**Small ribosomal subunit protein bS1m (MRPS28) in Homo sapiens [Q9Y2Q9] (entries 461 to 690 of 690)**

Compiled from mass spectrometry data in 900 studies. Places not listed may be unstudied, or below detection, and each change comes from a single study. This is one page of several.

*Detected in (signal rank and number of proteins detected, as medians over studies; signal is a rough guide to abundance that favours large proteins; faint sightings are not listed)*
  SKOV3-IP1 cells; no. 3500 of 6300 (1 study)
  pancreatic duct-like organoids; no. 3200 of 5200 (2 studies, 2800 to 3600)
  vertebra; no. 3400 of 5700 (1 study)
  Kasumi-1 cells; no. 3000 of 4500 (3 studies, 2300 to 3400)
  granulosa cells; no. 3000 of 4600 (1 study)
  THP-1 macrophages; no. 3400 of 5600 (4 studies, 2300 to 3500)
  osteosarcoma cells; no. 3800 of 7100 (1 study)
  ovarian clear cell carcinoma cells; no. 3500 of 6100 (1 study)
  peripheral blood AML blasts; no. 3400 of 5500 (1 study)
  head and neck squamous cell carcinoma tumor; no. 4400 of 9200 (1 study)
  tumor; no. 3600 of 6200 (1 study)
  endothelial cells; no. 3000 of 4300 (1 study)
  placenta barrier model; no. 3800 of 7000 (1 study)
  osteoblasts; no. 3900 of 7100 (1 study)
  breast; no. 3800 of 6600 (2 studies, 3200 to 4300)
  skin; no. 3400 of 5200 (3 studies, 2600 to 3600)
  UT-7 cells; no. 3600 of 5900 (1 study)
  iPSC-derived neuronal cells; no. 4100 of 7600 (1 study)
  PNT1A cells; no. 3400 of 5300 (1 study)
  SaOS-2 cells; no. 3900 of 7000 (1 study)
  exocrine pancreas parenchyma; no. 3600 of 5900 (1 study)
  COR-L24 cells; no. 4300 of 8500 (1 study)
  HPAC cells; no. 3700 of 6100 (1 study)
  EGI-1 cells; no. 3600 of 5800 (1 study)
  cancer cell lines; no. 3900 of 6900 (2 studies, 2900 to 4900)
  CD4+CCR6+ T cells; no. 3300 of 5000 (1 study)
  SK-N-BE(2) cells (Homo sapiens with Human alphaherpesvirus 3); no. 3600 of 5600 (1 study)
  iPSC-derived neural cells; no. 4300 of 8300 (1 study)
  OCI-AML3 cells; no. 3700 of 6000 (1 study)
  MCF7 and T47D cells; no. 4100 of 7400 (1 study)
  MDA-MB-468 cells; no. 3600 of 5600 (5 studies, 2000 to 3700)
  A549-hACE2 cells; no. 3900 of 6700 (1 study)
  A549-hACE2 cells (Homo sapiens with Severe acute respiratory syndrome coronavirus 2); no. 3900 of 6700 (1 study)
  BJ-5ta cells; no. 3900 of 6400 (1 study)
  RCC4 cells; no. 3800 of 6300 (1 study)
  NB4 cells; no. 3800 of 6000 (1 study)
  2-cell embryo; no. 3800 of 6100 (1 study)
  JeKo-1 cells; no. 3700 of 5500 (1 study)
  PL-21 cells; no. 3800 of 5700 (1 study)
  SW1990 cells; no. 4200 of 7000 (1 study)
  pleura; no. 3700 of 5500 (1 study)
  GAMG cells; no. 4200 of 7000 (2 studies, 3800 to 4500)
  MDA-MB-231-LM2 cells; no. 3800 of 5600 (1 study)
  jejunal enteroids; no. 4200 of 6700 (1 study)
  Mono-Mac-6 cells; no. 3900 of 6000 (1 study)
  pancreatic tumor; no. 4600 of 8200 (2 studies, 4200 to 5100)
  embryoid bodies; no. 4400 of 7200 (1 study)
  metastatic pancreatic ductal adenocarcinoma tumor; no. 4300 of 7000 (1 study)
  DKFZ-BT66 cells; no. 4000 of 5700 (1 study)
  HCCLM3 cells; no. 4000 of 5800 (1 study)
  jejunal mucosa; no. 4200 of 6400 (1 study)
  peripheral blood mononuclear cells; no. 4100 of 5900 (3 studies, 2200 to 4700)
  cultured breast cell line; no. 4500 of 6900 (1 study)
  synovial membrane; no. 4800 of 7000 (1 study)
  foreskin fibroblasts; no. 4900 of 7200 (1 study)
  MEL202 R625G-DEG cells; no. 5300 of 7900 (1 study)
  lentoid bodies; no. 5700 of 8700 (1 study)

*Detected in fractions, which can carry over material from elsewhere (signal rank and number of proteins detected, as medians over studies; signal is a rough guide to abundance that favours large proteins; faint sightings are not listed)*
  HEK293T cells, mitoribosomes; no. 64 of 580 (1 study)
  K562 cells, mitochondria soluble fraction; no. 140 of 2200 (1 study)
  HEK293T cells, mitochondria; no. 320 of 2800 (3 studies, 120 to 340)
  MDA-MB-231 cells, membranes; no. 410 of 4300 (1 study)
  U2OS cells, mitochondrial membranes; no. 450 of 3600 (1 study)
  K562 cells, mitochondria; no. 440 of 3100 (1 study)
  HEK293 cells, mitochondria; no. 440 of 2800 (7 studies, 81 to 860)
  U2OS cells, mitochondria-enriched membranes; no. 520 of 3900 (1 study)
  HCT116 cells, nucleus; no. 680 of 4700 (1 study)
  umbilical vein endothelial cells, mitochondria (Homo sapiens with Acinetobacter baumannii); no. 510 of 2600 (1 study)
  MOLM-13 cells, mitochondria; no. 540 of 2100 (1 study)
  IMR-90 cells, insoluble fraction; no. 1000 of 7300 (1 study)
  K562 cells, mitochondria insoluble fraction; no. 620 of 2700 (1 study)
  U2OS cells, microtubule-enriched residue; no. 670 of 2800 (1 study)
  engineered vascular tissue, ECM-enriched extract (guanidine); no. 1200 of 7800 (1 study)
  KE-37 cells, centrosomes; no. 730 of 3000 (1 study)
  induced pluripotent stem cells, mitochondria-enriched membranes; no. 800 of 3300 (1 study)
  SH-SY5Y cells, mitochondria; no. 770 of 3000 (1 study)
  HEK293 cells, nucleoplasm; no. 930 of 3700 (2 studies, 800 to 1100)
  BLaER1 cells, chromatin; no. 1100 of 4800 (1 study)
  engineered vascular tissue, soluble extract; no. 1500 of 8100 (1 study)
  glioblastoma cells, mitochondria-associated membranes; no. 1600 of 7500 (1 study)
  HEK293F cells, nucleus; no. 1500 of 5100 (1 study)
  HEK293F cells, cytoplasm; no. 1600 of 5700 (1 study)

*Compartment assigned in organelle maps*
  mitochondrion; U2OS cells, Flp-In 293 cells, MRC-5 cells, fibroblasts, HEK293 cells, THP-1 cells, iNeurons, iPSC-CMs, CFBE41o- cells, A549 cells

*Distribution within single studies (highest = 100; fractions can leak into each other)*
  SK-BR-3 cells 100, LCC2 cells 64, HCC1954 cells 59, MCF7 cells 57, down to HCC70 cells 47
  RKO cells 100, induced pluripotent stem cells 83, HT-29 cells 55
  foreskin fibroblasts 100, embryonic stem cells 73, embryoid bodies 54
  HL-60 cells 100, SD-1 cells 86, PLB-985 cells 67, SKM-1 cells 66, down to Mono-Mac-6 cells 28
  SH-4 cells 100, G-361 cells 82, SK-MEL-1 cells 78, SK-MEL-3 cells 72, down to RPMI-7951 cells 49
  KYSE-270 cells 100, SU.86.86 cells 63, TT cells 31, COR-L24 cells 25
  PANC-1 cells 100, HPAC cells 35, MIA PaCa-2 cells 33, SW1990 cells 27, down to AsPC-1 cells 11
  fractions of HEK293T cells: whole 100, microsomes 32, REEP5-positive ER membrane vesicles 26
  fractions of MDA-MB-231 cells: motile vesicles 100, blebbisomes 60, large extracellular vesicles 18, small extracellular vesicles 4

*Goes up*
  gemcitabine (20 nM, 24 h) vs untreated [human A375 melanoma cells]: 1.6× (n=3)
  vemurafenib (24 h) vs untreated [human A375 melanoma cells]: 1.6× (n=3)
  HIV-1 and SARS-CoV-2 co-infection vs mock [primary human brain astrocytes cultured from healthy cortical tissue]: 1.4× (n=3)
  EBV infection (2 days) vs uninfected [primary B cells isolated from human peripheral blood and cultured]: 1.4× (n=3)
  EBV infection (4 days) vs uninfected [primary B cells isolated from human peripheral blood and cultured]: 1.8× (n=3)
  EBV infection (7 days) vs uninfected [primary B cells isolated from human peripheral blood and cultured]: 1.8× (n=3)
  EBV infection (14 days) vs uninfected [primary B cells isolated from human peripheral blood and cultured]: 1.7× (n=3)
  EBV infection (28 days) vs uninfected [primary B cells isolated from human peripheral blood and cultured]: 1.9× (n=3)
  adipogenic differentiation (14 days) vs undifferentiated [human bone marrow-derived mesenchymal stromal cells expanded in culture]: 2.1× (n=5)
  ancestral SARS-CoV-2 (7 days) vs UV-inactivated ancestral virus [human Calu-3 lung adenocarcinoma cells]: 1.4× (n=3)
  ancestral SARS-CoV-2 (7 days) vs not infected [human Calu-3 lung adenocarcinoma cells]: 1.4× (n=3)
  alpha variant SARS-CoV-2 (7 days) vs not infected [human Calu-3 lung adenocarcinoma cells]: 1.4× (n=3)
  conversion into adipocyte-like cells vs non-converted fibroblasts [normal human dermal fibroblasts cultured in vitro]: 13× (n=6)
  rosiglitazone vs solvent control [adipocytes differentiated in culture from stromal vascular fraction cells of human subcutaneous adipose tissue]: 2.2× (n=7)
  HCMV infection (72 h) vs mock, in wild-type cells [human HFF-1 foreskin fibroblasts]: 1.7× (n=4)
  HCMV infection (72 h) vs mock, in ZAP knockout cells [human HFF-1 foreskin fibroblasts]: 1.9× (n=4)
  narciclasine (24 h) vs DMSO [human HMC3 microglial cells]: 1.6× (n=3)
  Torin2 (24 h) vs DMSO [human HMC3 microglial cells]: 1.5× (n=3)
  MERS-CoV infection (24 h) vs mock [human Huh7 hepatoma cells]: 1.3× (n=3)
  replicative senescent vs proliferative [NP-40-insoluble fraction of human IMR90 lung fibroblasts]: 1.7× (n=4)
  iPSC 201B7 vs parental dermal fibroblasts [human induced pluripotent stem cells 201B7 vs human dermal fibroblasts HDF1388 in culture]: 1.7× (n=3)
  day 60 vs day 5 of maturation, wild type [human iPSC-derived cardiomyocytes]: 2.9× (n=3)
  day 13 of differentiation vs day 0 iPSCs [human Ff-I01 iPSCs differentiated into hepatocyte-like cells in 2D culture]: 1.5× (n=3)
  day 17 of differentiation vs day 0 iPSCs [human Ff-I01 iPSCs differentiated into hepatocyte-like cells in 2D culture]: 2.3× (n=2)
  day 21 of differentiation vs day 0 iPSCs [human Ff-I01 iPSCs differentiated into hepatocyte-like cells in 2D culture]: 1.4× (n=3)
  hypoxia (1% O2, 48 h) then 5-day normoxic recovery vs normoxia at day 25 [iPSC-derived kidney organoids at day 25 of differentiation]: 1.5× (n=4)
  RUNX1 depletion vs control [RNA-crosslinked protein interphase (OOPS) from human KU812 cells]: 1.4× (n=3)
  hepatocellular carcinoma tumor vs adjacent non-tumor tissue [liver tissue from patients with hepatocellular carcinoma]: 2× (n=124)
  E14 (1 µM, 18 h) vs DMSO [human MM.1S multiple myeloma cells]: 2× (n=4)
  48 h after enzymatic dissociation vs undissociated monolayer [human induced pluripotent stem cell-derived retinal pigment epithelium monolayers]: 1.4× (n=3)
  long-term endurance training vs untrained, in men [vastus lateralis skeletal muscle of adult men]: 1.4× (n=9)
  MPP8 knockout vs non-targeting control [human SK-N-BE2 neuroblastoma cells expressing Cas9]: 1.6× (n=3)
  Semliki Forest virus infection vs mock [human THP-1 cells]: 3.3× (n=4)

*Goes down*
  PeS-9 (4 µM, 48 h) vs DMSO vehicle [human 22Rv1 prostate cancer cells]: 2.6× (n=3)
  dBET6-resistant vs parental [human A1847 ovarian cancer cells]: 5.1× (n=4)
  thalidomide-degrader-resistant vs parental [human A1847 ovarian cancer cells]: 2× (n=4)
  LPS (24 h) vs untreated [differentiated polarized monolayers of human ARPE-19 cells]: 1.6× (n=3)
  c9+FTLD-TDP vs healthy control [brain tissue from human donors]: 1.8× (n=10)
  BT-549 triple-negative breast cancer cells vs non-tumorigenic MCF-10A cells [human BT-549 breast cancer cells vs human MCF-10A breast epithelial cells]: 3.3× (n=9)
  IMT1 (24 h) vs untreated [cultured human cancer cells]: 2.1× (n=5)
  IMT1 (48 h) vs untreated [cultured human cancer cells]: 2.1× (n=5)
  IMT1 (96 h) vs untreated [cultured human cancer cells]: 3.1× (n=5)
  day 25 vs day 0 of differentiation [human cerebral organoids derived from stem cells]: 1.7× (n=4)
  day 43 vs day 0 of differentiation [human cerebral organoids derived from stem cells]: 1.8× (n=4)
  day 70 vs day 0 of differentiation [human cerebral organoids derived from stem cells]: 2× (n=4)
  day 120 vs day 0 of differentiation [human cerebral organoids derived from stem cells]: 2.2× (n=4)
  cortical organoids (IDMA medium) vs undifferentiated iPSCs [10-week cortical organoids differentiated from human induced pluripotent stem cells vs human induced pluripotent stem cells (UCLiOO017-A-1 line)]: quantified only in iPSC (n=3)
  covalent PIN1 inhibitor CL41 vs DMSO [cultured human cells]: 1.4× (n=2)
  covalent PIN1 inhibitor CL71 vs DMSO [cultured human cells]: 1.3× (n=2)
  14 days of differentiation (PBS) vs undifferentiated [human neural stem cells differentiated in culture for 14 days vs human neural stem cells in culture]: 1.6× (n=3)
  GC7 vs untreated [human DU145 prostate cancer cells]: 2.8× (n=3)
  embryoid bodies vs iPSCs [embryoid bodies differentiated from human hi12 iPSCs vs human hi12 induced pluripotent stem cells]: 1.4× (n=3)
  embryoid body differentiation vs undifferentiated stem cells [embryoid bodies differentiated from human H9 embryonic stem cells vs human H9 embryonic stem cells]: 1.4× (n=3)
  embryoid body differentiation vs undifferentiated stem cells [embryoid bodies differentiated from human HS980 embryonic stem cells vs human HS980 embryonic stem cells]: 1.5× (n=3)
  auxin-induced UPF1 depletion (18 h) vs DMSO [human HCT116 cells with auxin-inducible degron-tagged UPF1]: 1.6× (n=5)
  non-peripartum cardiomyopathy vs healthy donors [left ventricular myocardium of adult women]: 1.3× (n=4)
  GTPBP8 knockout vs wild type [mitochondria isolated from human HEK293 cells]: 1.6× (n=3)
  MFN2 knockout vs wild type [human HEK293 cells]: 1.5× (n=5)
  COX6B1 knockout vs wild type [human HEK293 cells]: 2.1× (n=3)
  ATP5F1B knockout vs wild type [human HEK293 cells]: 2.1× (n=3)
  elesclomol with CuCl2 vs vehicle (DMSO) [human HT-1080 fibrosarcoma cells]: 1.7× (n=3)
  day 7 vs day 0 of differentiation [human imBMEP-A immortalized bone marrow erythroid progenitor cells]: 4.7× (n=8)
  hydrogen peroxide (2 h, lysed 24 h later) vs untreated [proliferative early-passage human IMR90 lung fibroblasts]: 2.2× (n=3)
  day 2 vs day 0 of neuronal differentiation [H9 human embryonic stem cells differentiating into induced neurons by NGN2 induction]: 1.5× (n=2)
  day 4 vs day 0 of neuronal differentiation [H9 human embryonic stem cells differentiating into induced neurons by NGN2 induction]: 1.6× (n=2)
  day 6 vs day 0 of neuronal differentiation [H9 human embryonic stem cells differentiating into induced neurons by NGN2 induction]: 1.8× (n=2)
  day 8 vs day 0 of neuronal differentiation [H9 human embryonic stem cells differentiating into induced neurons by NGN2 induction]: 1.6× (n=2); this study has 2 more such comparisons
  MYLIP knockdown vs non-targeting control [lysosomes isolated by Lyso-IP from human K562 CRISPRi cells (total lysosomal extract)]: 1.4× (n=3)
  ATP6V1E1 knockdown vs non-targeting control [lysosomes isolated by Lyso-IP from human K562 CRISPRi cells (total lysosomal extract)]: 1.4× (n=3)
  day 15 of differentiation vs day 0, wild type [human LUHMES cells differentiated towards neurons in culture]: 2.2× (n=3)
  TGF-β1 (10 days) vs untreated [human MCF10A cells]: 1.6× (n=2)
  TR-57 (150 nM, 48 h) vs DMSO vehicle [human MDA-MB-231 triple-negative breast cancer cells]: 5.7× (n=11)
  100 nM crenolanib vs DMSO control [human MOLM-14 acute myeloid leukemia cells]: 1.3× (n=3)
  day 21 neural stem cells vs day 0 iPSCs [3D neural stem cell spheroids derived from human SBAD2 iPSCs by neural induction vs human SBAD2 induced pluripotent stem cells]: 1.6× (n=5)
  day 3 vs day 0 of neuronal induction, 2D culture [human ReNcell neural stem cells differentiated into neurons]: 1.4× (n=2)
  day 8 vs day 0 of neuronal induction, 2D culture [human ReNcell neural stem cells differentiated into neurons]: 1.7× (n=2)
  day 8 vs day 0 of neuronal induction, 3D culture [human ReNcell neural stem cells differentiated into neurons]: 1.6× (n=2)
  day 18 vs day 0 of neuronal induction, 3D culture [human ReNcell neural stem cells differentiated into neurons]: 1.5× (n=2)
  CTCF degradation by IAA (48 h) vs untreated [human SEM B-cell acute lymphoblastic leukemia cells carrying an auxin-inducible degron on CTCF]: 1.4× (n=3)
  10 µM TBBPA vs DMSO (8 days) [in vitro differentiated human SGBS adipocytes]: 1.6× (n=4)
  DON vs untreated [human U1 promonocytic cells latently infected with HIV-1]: 1.5× (n=3)
  DON plus prostratin vs untreated [human U1 promonocytic cells latently infected with HIV-1]: 1.5× (n=3)
  1 nM R1881 for 28 h vs DMSO [human VCaP prostate cancer cells after 2 days in hormone-deprived medium]: 1.7× (n=3)
  reconditioning with whole blood vs decellularized [tissue-engineered human veins]: 2× (n=15)

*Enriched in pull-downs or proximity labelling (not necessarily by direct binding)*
  anti-PP4C vs IgG, control shRNA [immunoprecipitates from human 59M ovarian cancer cells]: quantified only in ctrl PP4C IP (n=3)
  GFP-ELOF1 pull-down vs GFP alone, untreated [GFP pull-downs from chromatin-enriched fractions of human cells]: 8.6× (n=4)
  GFP-ELOF1 pull-down vs GFP alone, after UV [GFP pull-downs from chromatin-enriched fractions of human cells]: 9.2× (n=4)
  mutant GFP-ELOF1 pull-down vs GFP alone, untreated [GFP pull-downs from chromatin-enriched fractions of human cells]: 12× (n=4)
  mutant GFP-ELOF1 pull-down vs GFP alone, after UV [GFP pull-downs from chromatin-enriched fractions of human cells]: 10× (n=4)
  RAF1-TurboID vs GFP-TurboID, both in full medium [streptavidin pull-downs of biotinylated proteins from human cells with doxycycline-inducible TurboID fusions]: 2.9× (n=3)
  RAF1-TurboID vs GFP-TurboID, both amino acid starved for 30 min [streptavidin pull-downs of biotinylated proteins from human cells with doxycycline-inducible TurboID fusions]: 3.2× (n=3)
  RAF1 K375M-TurboID vs GFP-TurboID, both in full medium [streptavidin pull-downs of biotinylated proteins from human cells with doxycycline-inducible TurboID fusions]: 4.2× (n=3)
  RAF1 K375M-TurboID vs GFP-TurboID, both amino acid starved for 30 min [streptavidin pull-downs of biotinylated proteins from human cells with doxycycline-inducible TurboID fusions]: 4.6× (n=3); this study has 3 more such comparisons
  biotin labeling vs no biotin, both after bafilomycin A1 pretreatment [streptavidin pull-downs from human cells expressing miniTurbo-OPTN-GFP]: 7.6× (n=4)
  LNA phosphorothioate SSO pull-down vs beads alone [streptavidin bead pull-downs from lysates of differentiated human KM571 muscle cells]: quantified only in LNA SSO (n=3)
  2'MOE phosphorothioate SSO pull-down vs beads alone [streptavidin bead pull-downs from lysates of differentiated human KM571 muscle cells]: quantified only in 2'MOE SSO (n=3)
  tcDNA phosphorothioate SSO pull-down vs beads alone [streptavidin bead pull-downs from lysates of differentiated human KM571 muscle cells]: quantified only in tcDNA SSO (n=3)
  tcDNA TSB-C1 pull-down vs beads alone [streptavidin bead pull-downs from lysates of differentiated human KM571 muscle cells]: quantified only in tcDNA TSB-C1 (n=3)
  tcDNA TSB-T3 pull-down vs beads alone [streptavidin bead pull-downs from lysates of differentiated human KM571 muscle cells]: quantified only in tcDNA TSB-T3 (n=3)
  RING1B pull-down vs IgG control, cycling cells [anti-RING1B pull-downs from human fibroblasts vs anti-IgG pull-downs from human fibroblasts]: 9.8× (n=3)
  RING1B pull-down vs IgG control, quiescent cells [anti-RING1B pull-downs from human fibroblasts vs anti-IgG pull-downs from human fibroblasts]: 11× (n=3)
  ADAR1 p110 wild-type bait vs GFP control bait, no interferon [tagged-bait pull-downs from human Flp-In T-REx 293 cells]: quantified only in p110 WT untreated (n=3)
  ADAR1 p150 wild-type bait vs GFP control bait, no interferon [tagged-bait pull-downs from human Flp-In T-REx 293 cells]: quantified only in p150 WT untreated (n=2)
  ADAR1 p150 EAA mutant bait vs GFP control bait, no interferon [tagged-bait pull-downs from human Flp-In T-REx 293 cells]: quantified only in p150 EAA untreated (n=3)
  ADAR1 p150 wild-type bait vs GFP control bait, interferon treated [tagged-bait pull-downs from human Flp-In T-REx 293 cells]: quantified only in p150 WT IFN (n=3)
  ADAR1 p150 EAA mutant bait vs GFP control bait, interferon treated [tagged-bait pull-downs from human Flp-In T-REx 293 cells]: quantified only in p150 EAA IFN (n=3)
  ZC3H4-TurboID pull-down vs wild-type control pull-down [streptavidin pull-downs from human HCT116 cells]: 4.1× (n=5)
  RPS3A-GFP pull-down vs untagged control [anti-GFP pull-downs from human HCT116 cells]: 2.6× (n=3)
  UV crosslinked vs non-crosslinked [poly(A) RNA-bound proteins from mitochondria isolated from 4-thiouridine-labelled human HEK293e cells]: quantified only in crosslinked (n=3)
  eGFP-FAN1 pull-down vs parental cells without GFP-FAN1 [GFP-Trap pull-downs from nuclear-enriched extracts of human HEK293 Flp-In T-REx cells]: quantified only in eGFP-FAN1 bait (n=4)
  TurboID-RNF10 (24 h) pull-down vs TurboID-eGFP (6 h induction) pull-down [streptavidin pull-downs of biotinylated proteins from human HEK293 Flp-In cells expressing TurboID-RNF10 vs streptavidin pull-downs of biotinylated proteins from human HEK293 Flp-In cells expressing TurboID-eGFP]: 2.7× (n=3)
  H1.2 pull-down vs empty beads [Strep-Tactin pull-downs from human HEK293T cell lysate]: 21× (n=3)
  H1.2 pull-down vs beads only [Strep-tag pull-downs from human HEK293T cell lysate with recombinant H1.2 bait vs Strep-tag pull-downs from human HEK293T cell lysate with no bait protein]: 60× (n=3)
  LCA5 pull-down vs RAF1 control pull-down, in Cas9 control cells [Strep/FLAG-tag pull-downs from human HEK293T cells]: 2.4× (n=4)
  LCA5 pull-down vs RAF1 control pull-down, in TTC30B knockout cells [Strep/FLAG-tag pull-downs from human HEK293T cells]: 2.2× (n=4)
  LCA5 pull-down vs RAF1 control pull-down, in TTC30A/B double knockout cells [Strep/FLAG-tag pull-downs from human HEK293T cells]: 4.6× (n=4)
  EMC1-myc (Bpa variants) pull-down vs empty vector control [anti-myc pull-downs from human HEK293T cells]: 2.7× (n=4)
  Flag-YTHDC1 pull-down vs empty vector pull-down [anti-FLAG pull-downs from human HEK293T cells]: 4.8× (n=3)
  HA-tagged IGF2BP2 pull-down vs empty-vector control pull-down, mock-infected [anti-HA pull-downs from human Huh7.5 hepatoma cells]: quantified only in IGF2BP2 mock (n=5)
  HA-tagged IGF2BP2 pull-down vs empty-vector control pull-down, Zika virus-infected [anti-HA pull-downs from human Huh7.5 hepatoma cells]: quantified only in IGF2BP2 ZIKV (n=5)
  probe BG137 pull-down vs control beads [streptavidin bead pull-downs from lysate of human INA-6 myeloma cells]: quantified only in probe BG137 (n=3)
  MBD3-3xFLAG pull-down vs untagged control pull-down [anti-FLAG pull-downs from nuclear extract of human induced pluripotent stem cells]: quantified only in MBD3-FLAG (n=3)
  UltraID-MALT1 wild type vs UltraID-P2A-MALT1 control [streptavidin pull-downs of biotin-labelled proteins from MALT1-knockout Jurkat cells reconstituted with UltraID constructs]: quantified only in UltraID-MALT1 wt (n=3)
  SRSF7-GFP pull-down vs GFP alone, both with DMSO-free untreated cells [anti-GFP pull-downs from human MDA-MB-231 cells expressing SRSF7-GFP vs anti-GFP pull-downs from human MDA-MB-231 cells expressing GFP]: 5× (n=4)
  V5-CT45 pull-down vs V5 alone [anti-V5 pull-downs from human OVCAR5 ovarian cancer cells]: 2.4× (n=3)
  anti-ZNF768 antibody pull-down vs anti-Pes1 control antibody pull-down [anti-immunoprecipitates from human Raji cells]: quantified only in Raji ZNF768 IP (n=3)
  GFP-PARP2 pull-down vs GFP alone, both UV-C irradiated [anti-GFP pull-downs from human U2OS (FRT) cells expressing GFP-tagged proteins]: quantified only in PARP2, UV (n=4)
  MXP probe pull-down vs DMSO beads [pull-downs from lysates of BRCA1-corrected human UWB1.289 ovarian cancer cells]: quantified only in Corrected MXP (n=2)
  MXP probe pull-down vs negative-control probe MXP-NC [pull-downs from lysates of BRCA1-corrected human UWB1.289 ovarian cancer cells]: quantified only in Corrected MXP (n=2)
  Cav-1 pull-down vs IgG isotype control pull-down [anti-Cav-1 pull-downs from human XG-21 myeloma cells vs anti-IgG isotype control pull-downs from human XG-21 myeloma cells]: 3.3× (n=5)

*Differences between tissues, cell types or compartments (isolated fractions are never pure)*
  membrane/organelle fraction vs cytosol, resting cells [Homo sapiens CD4+ T cells]: 6.1× higher (n=3)
  fibroblasts vs iPSCs [Homo sapiens]: 1.8× lower (n=3)
  foreskin fibroblasts vs H9 embryonic stem cells [Homo sapiens]: 1.3× higher (n=3)
  nuclear vs cytoplasmic fraction, mock-infected [Homo sapiens foreskin fibroblasts]: 2.2× lower (n=3)
  microsomes vs cell lysate [human HEK293T cells expressing cleavable epitope-tagged REEP5]: 3.5× lower (n=3)
  microsomes vs cell lysate [human HEK293T cells expressing cleavable epitope-tagged SEC61b]: 2× lower (n=3)
  HT-29 cells vs iPSCs [Homo sapiens]: 1.4× lower (n=3)
  MoVes vs small EVs [extracellular vesicles from human MDA-MB-231 breast cancer cells]: 23× higher (n=3)
  ductal organoids vs exocrine tissue [Homo sapiens]: 3.4× higher (n=2)